== Homo sapiens HEMK2 (Methyltransferase HEMK2) ==

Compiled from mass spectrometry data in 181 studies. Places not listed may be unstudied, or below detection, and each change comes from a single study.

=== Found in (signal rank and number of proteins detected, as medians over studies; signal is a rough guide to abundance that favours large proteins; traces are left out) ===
* mammary xenograft tumor (Homo sapiens with Mus musculus) — no. 1400 of 8100 (1 study)
* aortic smooth muscle cells — no. 1500 of 5300 (1 study)
* prostate tumor orthograft (Homo sapiens with Mus musculus) — no. 1500 of 3100 (1 study)
* iPSC-derived dopaminergic neurons — no. 2600 of 8800 (1 study)
* foreskin fibroblasts — no. 2600 of 7200 (1 study)
* HEK293T cells (Homo sapiens with Severe acute respiratory syndrome coronavirus 2) — no. 2500 of 5200 (1 study)
* brain — no. 2700 of 6300 (1 study)
* LNCaP cells — no. 3100 of 7700 (2 studies, 1800 to 4400)
* PC-3 cells — no. 3000 of 6900 (3 studies, 1700 to 3800)
* embryoid bodies — no. 3100 of 7200 (1 study)
* differentiated neural progenitor cells — no. 2900 of 5900 (1 study)
* mesenchymal stem cells — no. 3200 of 6900 (2 studies, 3100 to 3200)
* prostate cancer cells — no. 3700 of 9600 (1 study)
* jejunal enteroids — no. 3200 of 6700 (1 study)
* VCaP cells — no. 3300 of 7100 (1 study)
* GP2d cells — no. 3300 of 6700 (1 study)
* SW480 cells — no. 3600 of 7900 (3 studies, 2000 to 4800)
* Panc-1 cells — no. 3600 of 7800 (3 studies, 1400 to 4900)
* SK-MEL-2 cells — no. 3300 of 6600 (1 study)
* heart left ventricle — no. 3100 of 5500 (1 study)
* HFF-1 cells — no. 3400 of 6500 (2 studies, 2400 to 4400)
* A-498 cells — no. 3600 of 7400 (1 study)
* OCI-AML3 cells — no. 2800 of 4300 (1 study)
* DU145 cells — no. 3400 of 6200 (2 studies, 2700 to 4100)
* HEK293 Flp-In cells — no. 4000 of 8400 (1 study)
* LM2 cells — no. 3700 of 7100 (1 study)
* iPSC-derived retinal pigment epithelium — no. 3900 of 7600 (1 study)
* 22Rv1 cells — no. 3400 of 6000 (3 studies, 2500 to 4600)
* NB1 cells — no. 4100 of 8300 (2 studies, 3800 to 4400)
* IMR-90 cells — no. 3900 of 7500 (1 study)
* colorectal cancer organoids — no. 3700 of 6400 (1 study)
* H4 cells — no. 3300 of 5100 (1 study)
* LS1034 cells — no. 4100 of 7900 (1 study)
* cerebral organoids — no. 4000 of 7300 (2 studies, 2900 to 5000)
* PEO1 cells — no. 3700 of 6300 (1 study)
* skin organoid epidermis — no. 3900 of 7100 (1 study)
* SH-SY5Y cells — no. 4200 of 8100 (8 studies, middle half 4200 to 4400)
* left ventricle — no. 3900 of 6700 (2 studies, 3100 to 4600)
* adrenal gland — no. 4000 of 6900 (2 studies, 3400 to 4600)
* OVCAR-8 cells — no. 3700 of 6000 (1 study)
* NCI-H660 cells — no. 4700 of 9500 (1 study)
* hESC-derived organoids — no. 4100 of 7200 (1 study)
* HEK293T cells — no. 4200 of 7600 (13 studies, middle half 3600 to 4500)
* PSN1 cells — no. 4600 of 8900 (1 study)
* T-REx-293 cells — no. 4600 of 8900 (1 study)
* K562 cells — no. 4200 of 7200 (6 studies, 3200 to 5000)
* U2OS cells — no. 4400 of 7800 (6 studies, 2800 to 5100)
* MRC-5 cells (Homo sapiens with Simian adenovirus Y25 with Severe acute respiratory syndrome coronavirus 2) — no. 3800 of 5900 (1 study)
* A2780 cells — no. 4300 of 7600 (2 studies, 3800 to 4900)
* MRC-5 cells — no. 3900 of 5900 (1 study)
* HMC3 cells — no. 4500 of 8200 (1 study)
* myocardium — no. 3900 of 6000 (1 study)
* OPM-2 cells — no. 4500 of 8100 (1 study)
* MFM223 and MDA-MB-231 cells — no. 4200 of 6900 (1 study)
* MD55A3 cells — no. 4500 of 7700 (1 study)
* peripheral blood mononuclear cells — no. 4200 of 6600 (1 study)
* Jurkat cells — no. 4800 of 8800 (2 studies, 4100 to 5500)
* telencephalic organoids — no. 3900 of 5900 (1 study)
* HepG2 cells — no. 4900 of 8900 (2 studies, 3500 to 6200)
* A549 cells (Homo sapiens with Influenza A virus) — no. 4800 of 8600 (3 studies, 3600 to 6000)
* pancreatic islets — no. 4300 of 6900 (1 study)
* K029A cells — no. 4100 of 6300 (1 study)
* BJ-5ta cells — no. 4200 of 6400 (1 study)
* induced neurons — no. 4600 of 7800 (2 studies, 3200 to 6100)
* MCF7 and T47D cells — no. 4600 of 7400 (1 study)
* HEK293 cells — no. 4600 of 7700 (9 studies, middle half 3900 to 5200)
* OV81.2 cells — no. 4500 of 7200 (1 study)
* melanoma cells — no. 4600 of 7400 (1 study)
* HT-29 cells — no. 4900 of 8300 (4 studies, 3200 to 6200)
* Huh7 cells — no. 5100 of 9000 (2 studies, 5000 to 5100)
* MDA-MB-468 cells — no. 5600 of 11000 (1 study)
* iPSC-derived neuronal cells — no. 4700 of 7600 (1 study)
* cancer-associated fibroblasts — no. 4300 of 6400 (1 study)
* A549 cells — no. 4800 of 8000 (5 studies, 3800 to 6500)
* SW1463 cells — no. 5000 of 8600 (1 study)
* 1BR3-hTERT cells — no. 4700 of 7400 (1 study)
* patient-derived tumoroids — no. 4400 of 6600 (1 study)
* MAST109 cells — no. 5100 of 8700 (1 study)
* A375 cells — no. 4600 of 7100 (4 studies, 3900 to 6100)
* MDA-MB-231 cells — no. 5300 of 9300 (2 studies, 4800 to 5800)
* cardiac organoids — no. 4500 of 6600 (1 study)
* GSC456 glioblastoma stem cells — no. 4700 of 7000 (1 study)
* Flp-In 293 cells — no. 4900 of 7700 (1 study)
* EBC-1 cells — no. 4700 of 7100 (1 study)
* BLM cells — no. 4900 of 7700 (1 study)
* SW620 cells — no. 5000 of 7900 (1 study)
* MCF10A cells — no. 5200 of 8400 (2 studies, 4600 to 5800)
* lymphoma cell lines — no. 5400 of 9100 (1 study)
* WM239A cells — no. 4800 of 7100 (1 study)
* MEG-01 cells — no. 4900 of 7400 (1 study)
* embryonic stem cells — no. 5600 of 9300 (2 studies, 5500 to 5600)
* DAOY cells — no. 4900 of 7000 (1 study)
* induced pluripotent stem cells — no. 5200 of 7900 (4 studies, 3300 to 5400)
* HMy2.C1R cells — no. 5100 of 7700 (1 study)
* Mast97 cells — no. 5400 of 8700 (1 study)
* KCNR cells — no. 5500 of 8700 (1 study)
* HCT116 cells — no. 5300 of 8300 (6 studies, 3800 to 6700)
* H441 cells — no. 5100 of 7600 (1 study)
* MCF7 cells — no. 5300 of 8000 (3 studies, 5000 to 5900)
* SK-MEL-147 cells — no. 5300 of 8000 (1 study)
* MM.1S cells — no. 5400 of 8300 (1 study)
* iPSC-derived cardiomyocytes — no. 6300 of 11000 (1 study)
* kidney endothelial cells — no. 5700 of 8500 (1 study)
* LPS141 cells — no. 5600 of 8200 (1 study)
* brain endothelial cells — no. 5800 of 8500 (1 study)
* 1321N1 cells — no. 6600 of 11000 (1 study)
* lung — no. 6000 of 8800 (1 study)
* ovarian tumor — no. 6200 of 8900 (1 study)
* iPSC-derived macrophages — no. 6300 of 9100 (1 study)

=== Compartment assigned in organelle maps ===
* cytosol (UniProt gives nucleus) — HEK293 cells, iPSC-CMs

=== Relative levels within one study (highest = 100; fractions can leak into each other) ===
* thyroid cancer cells 100, haematopoietic and lymphoid cancer cell lines 91, autonomic ganglia cancer cell lines 90, prostate cancer cell lines 71, down to upper aerodigestive tract cancer cell lines 30
* HCC1569 cells 100, HCC1187 cells 69, MCF7 cells 69, HCC1954 cells 67, down to HCC1937 cells 42
* HCC1419 cells 100, T47D cells 91, HCC38 cells 72, MDA-MB-157 cells 68, down to HCC1143 cells 39
* foreskin fibroblasts 100, embryoid bodies 64, embryonic stem cells 48
* foreskin fibroblasts 100, embryonic stem cells 52, embryoid bodies 52
* NALM-16 cells 100, TALL-104 cells 97, COG-LL-356h cells 92, A3 cells 90, down to COG-LL-394h cells 15
* SK-N-AS cells 100, HEK293T cells 59, Jurkat cells 39, CAL-33 cells 38
* SNU-182 cells 100, HLF cells 90, PLC/PRF/5 cells 84, HuH-6 cells 78, down to SNU-387 cells 7
* SNU-182 cells 100, HLF cells 90, PLC/PRF/5 cells 83, Huh-6 cells 78, down to SNU-387 cells 7

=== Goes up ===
* 22Rv1 prostate cancer cells vs benign RWPE-1 cells, both in MEM [human 22Rv1 prostate cancer cells vs human RWPE-1 benign prostate epithelial cells]: 1.7-fold (n=3)
* adrenocortical tumour vs normal adrenal tissue [adrenal gland tissue from children]: 1.5-fold (n=32)
* EBV infection (2 days) vs uninfected [primary B cells isolated from human peripheral blood and cultured]: 1.4-fold (n=3)
* EBV infection (4 days) vs uninfected [primary B cells isolated from human peripheral blood and cultured]: 1.5-fold (n=3)
* triple-negative breast tumor vs matched adjacent non-tumor tissue [surgically resected breast tissue from patients with triple-negative breast cancer]: 1.7-fold (n=9)
* covalent PIN1 inhibitor CL41 vs DMSO [cultured human cells]: 1.4-fold (n=2)
* 30 days of differentiation vs undifferentiated stem cells [human neocortex-derived neuroepithelial stem cell cultures]: 2.2-fold (n=3)
* 90 days of differentiation vs undifferentiated stem cells [human neocortex-derived neuroepithelial stem cell cultures]: 2.1-fold (n=3)
* 120 days of differentiation vs undifferentiated stem cells [human neocortex-derived neuroepithelial stem cell cultures]: 1.8-fold (n=2)
* embryoid body differentiation vs undifferentiated stem cells [embryoid bodies differentiated from human H9 embryonic stem cells vs human H9 embryonic stem cells]: 1.3-fold (n=3)
* chronic heat stress 39 °C for 4 days vs 37 °C, Hsp90α knockout [human HEK293T cells]: 1.5-fold (n=3)
* day 2 vs day 0 of neuronal differentiation [H9 human embryonic stem cells differentiating into induced neurons by NGN2 induction]: 1.7-fold (n=2)
* day 4 vs day 0 of neuronal differentiation [H9 human embryonic stem cells differentiating into induced neurons by NGN2 induction]: 2.6-fold (n=2)
* day 6 vs day 0 of neuronal differentiation [H9 human embryonic stem cells differentiating into induced neurons by NGN2 induction]: 2.6-fold (n=2)
* day 8 vs day 0 of neuronal differentiation [H9 human embryonic stem cells differentiating into induced neurons by NGN2 induction]: 2.7-fold (n=2); this study has 2 more such comparisons
* day 7 of neuronal induction vs undifferentiated iPSCs [human iPSC-derived cells carrying doxycycline-inducible NGN2, cultured feeder-free]: 2.3-fold (n=3)
* day 14 of neuronal induction vs undifferentiated iPSCs [human iPSC-derived cells carrying doxycycline-inducible NGN2, cultured feeder-free]: 2.7-fold (n=3)
* day 4 of differentiation vs day 0 iPSCs [human Ff-I01 iPSCs differentiated into hepatocyte-like cells in 2D culture]: 1.6-fold (n=2)
* differentiation day 4 (96 h) vs proliferating myoblasts (day -1) [immortalized human KM155C25 skeletal muscle satellite cells]: 1.5-fold (n=3)
* LNCaP prostate cancer cells vs benign RWPE-1 cells, both in MEM [human LNCaP prostate cancer cells vs human RWPE-1 benign prostate epithelial cells]: 1.9-fold (n=3)
* transformed M1B26 cells vs MCF10A cells [FACS-sorted green-labelled human M1B26 cells (transformed MCF10A derivative) vs FACS-sorted red-labelled human MCF10A breast epithelial cells]: 1.6-fold (n=5)
* formalin-fixed paraffin-embedded vs fresh frozen preservation [WHO grade I meningioma tumour tissue from patients]: 1.8-fold (n=8)
* doxycycline-induced CDS2 knockout vs DMSO vehicle [human OMM2.5 uveal melanoma cells expressing Cas9 with a doxycycline-inducible CDS2 sgRNA]: 1.3-fold (n=3)
* PC3 prostate cancer cells vs benign RWPE-1 cells, both in MEM [human PC3 prostate cancer cells vs human RWPE-1 benign prostate epithelial cells]: 2.7-fold (n=3)
* enlarged cells vs contact-inhibited cells, both in palbociclib for 6 days [human RPE1 cells arrested in G1 with palbociclib]: 1.4-fold (n=3)
* 10 µM TBBPS vs DMSO (8 days) [in vitro differentiated human SGBS adipocytes]: 2.2-fold (n=4)
* TBXT-inhibiting DARPin D4 vs control DARPin E3_5, both with IGFBP3 knockout [human UM-Chor1 chordoma cells expressing Cas9]: 1.5-fold (n=3)
* etoposide-resistant WERI-ETOR vs parental WERI-RB1 [human WERI-RB1 retinoblastoma cells]: 1.8-fold (n=5)

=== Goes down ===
* ITM2B knockdown vs control [migrasomes purified from human 786-O renal carcinoma cells]: 1.5-fold (n=3)
* NS1 G184R vs NS1 G184 virus (dsRNA-binding mutant, F103/M106 background) [human A549 cells]: quantified only in dsRBD mutant FM G184 (n=6)
* HA-tagged Orf9b expression vs mock, in TOM70 knockdown cells [human HEK293 cells grown on galactose medium]: quantified only in KD mock (n=4)
* hypoxia (1% O2, 1 week) vs normoxia (21% O2) [human HEK293 wild-type cells]: 2-fold (n=3)
* diclofenac vs DMSO vehicle [human HepG2 hepatoma cells]: 2.4-fold (n=3)
* iPSC 201B7 vs parental dermal fibroblasts [human induced pluripotent stem cells 201B7 vs human dermal fibroblasts HDF1388 in culture]: 2.2-fold (n=3)
* day 13 of differentiation vs day 0 iPSCs [human Ff-I01 iPSCs differentiated into hepatocyte-like cells in 2D culture]: 1.4-fold (n=3)
* day 17 of differentiation vs day 0 iPSCs [human Ff-I01 iPSCs differentiated into hepatocyte-like cells in 2D culture]: 2.4-fold (n=2)
* sotorasib plus JWJ-01-306 vs sotorasib alone (5 days) [human pancreatic ductal adenocarcinoma cells]: 1.5-fold (n=3)
* retinoic acid in 10% FBS for 6 days vs undifferentiated [human SH-SY5Y neuroblastoma cells]: 1.7-fold (n=3)
* acidic pH 6.4 vs pH 7.4, both in hypoxia [human SW1222 colorectal cancer cells]: 1.7-fold (n=3)
* 32 °C vs 37 °C in CPSF6 knockdown cells [human U-2 OS osteosarcoma cells]: 1.5-fold (n=4)

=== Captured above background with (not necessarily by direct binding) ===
* N-terminally FLAG-HA-tagged FAM98A pull-down vs parental cells without construct [anti-FLAG pull-downs from human HEK Flp-In T-REx 293 cells]: 2-fold (n=3)
* C-terminally FLAG-HA-tagged FAM98B pull-down vs parental cells without construct [anti-FLAG pull-downs from human HEK Flp-In T-REx 293 cells]: 2.6-fold (n=3)
* anti-KMT9α pull-down vs rabbit IgG [anti-rabbit IgG and antibody pull-downs from human PC-3M prostate cancer cells]: quantified only in KMT9α IP (n=3)

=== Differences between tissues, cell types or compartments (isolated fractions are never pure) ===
* nucleus vs cytosol, resting cells [Homo sapiens CD4+ T cells]: 7.5-fold lower (n=3)
* membrane/organelle fraction vs cytosol, resting cells [Homo sapiens CD4+ T cells]: 3.8-fold lower (n=3)
* FOXJ1-positive vs FOXJ1-negative epithelium [laser-microdissected epithelial cells from human fallopian tube lesions and high-grade serous carcinoma]: 1.6-fold higher (n=25)
* fibroblasts vs iPSCs [Homo sapiens]: 1.5-fold higher (n=3)
* foreskin fibroblasts vs H9 embryonic stem cells [Homo sapiens]: 2-fold higher (n=3)
* foreskin fibroblasts vs HS980 embryonic stem cells [Homo sapiens]: 1.8-fold higher (n=3)
* hiPS cells vs HEK293 cells, both carrying inducible KRAB-dCas9 [Homo sapiens]: 8-fold lower (n=3)